# Vitis vinifera VIT_07s0005g04920 – Photosystem I reaction center subunit IV B, chloroplastic

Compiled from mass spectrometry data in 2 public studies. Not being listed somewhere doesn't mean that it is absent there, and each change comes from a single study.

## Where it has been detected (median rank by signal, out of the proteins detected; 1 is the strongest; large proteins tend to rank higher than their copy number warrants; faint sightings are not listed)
young leaf (Vitis vinifera with Grapevine red blotch virus)  #64 of 2400 (1 study)
young leaf  #71 of 2400 (1 study)
leaf petiole (Vitis vinifera with Grapevine red blotch virus)  #110 of 4000 (1 study)
leaf  #95 of 2900 (1 study)
leaf petiole  #110 of 3900 (1 study)
leaf (Vitis vinifera with Grapevine red blotch virus)  #100 of 3000 (1 study)
berry mesocarp  #290 of 1400 (1 study)

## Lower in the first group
post-veraison vs pre-veraison [berry mesocarp of Niagara Rosada grapevine]: 1.5-fold (n=3)